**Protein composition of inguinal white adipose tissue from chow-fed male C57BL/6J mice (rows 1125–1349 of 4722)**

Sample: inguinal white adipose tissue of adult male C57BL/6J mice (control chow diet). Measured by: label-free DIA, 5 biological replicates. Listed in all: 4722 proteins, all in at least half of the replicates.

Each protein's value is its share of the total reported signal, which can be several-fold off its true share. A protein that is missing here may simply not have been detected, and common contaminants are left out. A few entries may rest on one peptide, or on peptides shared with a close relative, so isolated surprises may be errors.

rank	gene name	abundance (ppm)
1125	Sntb1	99
1126	Slc22a3	99
1127	Col3a1	99
1128	Ppp1cc	99
1129	Eftud2	99
1130	Ppic	99
1131	Rab33b	99
1132	Cfp	99
1133	Hmgcs2	98
1134	Tars1	98
1135	Sod3	98
1136	Macrod1	97
1137	Sec31a	97
1138	Tln2	97
1139	Fabp3	97
1140	Ncln	97
1141	P01723	97
1142	Rad23a	97
1143	Dpp3	96
1144	Map1b	96
1145	Cluh	96
1146	Tubb2a	96
1147	Abcb9	96
1148	Flot2	96
1149	Coq9	96
1150	Hexb	96
1151	Ide	96
1152	Magt1	96
1153	Pon1	96
1154	Dhrs1	96
1155	Ncstn	95
1156	Puf60	95
1157	Hmgcl	95
1158	Nefh	95
1159	Cops4	95
1160	Nap1l4	95
1161	Psmd11	94
1162	Nt5c	94
1163	Pepd	94
1164	Cryz	94
1165	Aimp1	94
1166	Naaa	94
1167	Picalm	94
1168	Ppp2r5a	93
1169	Rpl34	93
1170	Clta	93
1171	Mpst	93
1172	Psmd6	93
1173	Psmd3	93
1174	Trap1	92
1175	Gfus	92
1176	Pdcd6	92
1177	Dhx9	92
1178	Ahsa1	92
1179	Cops2	92
1180	Cstf2t	92
1181	Rcn1	92
1182	Adprh	92
1183	Sp100	92
1184	Aldh7a1	92
1185	Cd37	92
1186	Ndufs4	91
1187	Tom1l2	91
1188	Acsf3	91
1189	Slc25a20	91
1190	Eif3h	91
1191	Pld4	91
1192	Flnc	91
1193	Sqor	91
1194	Rpl21	91
1195	Acin1	91
1196	Itih2	90
1197	Gbp2	90
1198	Arl1	90
1199	Bpnt1	90
1200	Matr3	90
1201	Cbr3	90
1202	Plpbp	90
1203	Chil3	90
1204	Crip1	90
1205	Stk4	90
1206	Col4a1	89
1207	Pdcd6ip	89
1208	Chmp4b	89
1209	Tmed2	89
1210	Fermt3	89
1211	Sephs1	89
1212	Icam1	89
1213	Vwa8	89
1214	Hgs	89
1215	Ppp2r2a	89
1216	Tpsb2	88
1217	Agt	88
1218	Derl1	88
1219	Prph	88
1220	Apoo	88
1221	Rpl17	88
1222	Nars1	88
1223	Prmt1	88
1224	Necap2	88
1225	Ddx6	87
1226	Ifi204	87
1227	Rps2	87
1228	Plbd2	87
1229	Arhgef6	87
1230	Sting1	87
1231	Vars1	87
1232	Mesd	87
1233	Eif4a3	87
1234	Cd209d	87
1235	Ergic1	87
1236	Hsdl2	87
1237	Mapk14	87
1238	Acad11	87
1239	Farsb	87
1240	Hdhd2	87
1241	Rab3d	86
1242	Hm13	86
1243	Stx4	86
1244	Pccb	86
1245	Emilin2	86
1246	Blvra	86
1247	Yars1	86
1248	Camk2d	86
1249	Cnp	86
1250	Glb1	86
1251	Slc12a4	86
1252	Rraga	86
1253	Prpf8	85
1254	Ap3b1	85
1255	Parp3	85
1256	Sgcb	85
1257	Gys1	85
1258	Apip	85
1259	Raly	85
1260	Tubb3	85
1261	Mien1	85
1262	Mthfd1	84
1263	Mydgf	84
1264	Pgrmc1	84
1265	Pura	84
1266	Psmb8	84
1267	Aars1	84
1268	Acot9	84
1269	Arf6	83
1270	Rmdn3	83
1271	Nfia	83
1272	Cox7c	83
1273	Serpina3m	83
1274	Prps1	83
1275	Dek	83
1276	Tmx3	83
1277	Ca4	83
1278	Spag9	83
1279	Paics	83
1280	Adprs	83
1281	Tmx1	82
1282	Csk	82
1283	Ndrg1	82
1284	Psmd12	82
1285	Asl	82
1286	Retn	82
1287	Stom	82
1288	Rpl8	82
1289	Itgb4	82
1290	Engase	81
1291	Qki	81
1292	Hdhd5	81
1293	Grn	81
1294	P06330	81
1295	Maoa	81
1296	Tspo	81
1297	Fmo5	81
1298	Cd38	80
1299	Eif3f	80
1300	Dpysl3	80
1301	Pon3	80
1302	Uap1	80
1303	Arpc5l	80
1304	Vps26b	80
1305	Dusp3	80
1306	Qsox1	80
1307	Fhl3	79
1308	S100a13	79
1309	Ankfy1	79
1310	Abhd16a	79
1311	Rsu1	79
1312	Efemp1	79
1313	Tppp3	79
1314	Dctn2	79
1315	Pdhx	79
1316	Ociad1	79
1317	Rpl36	79
1318	Stt3a	79
1319	Srsf4	79
1320	Fkbp3	79
1321	Eif2b5	79
1322	Dag1	79
1323	Eif3i	79
1324	Mdp1	78
1325	Lsm8	78
1326	Mtarc2	78
1327	Gmps	78
1328	Dmd	78
1329	Pacsin2	78
1330	Preb	78
1331	Hnrnpul1	78
1332	Cyfip1	78
1333	Pik3c3	78
1334	Scarb1	78
1335	Ndufa9	78
1336	Shmt2	77
1337	Snrpe	77
1338	Palm	77
1339	Itga6	77
1340	Twf1	77
1341	Sorbs2	77
1342	Eif3d	77
1343	Lsm3	77
1344	Mat2b	77
1345	Fermt2	76
1346	Ca5b	76
1347	Fmod	76
1348	Coro7	76
1349	Sephs2	76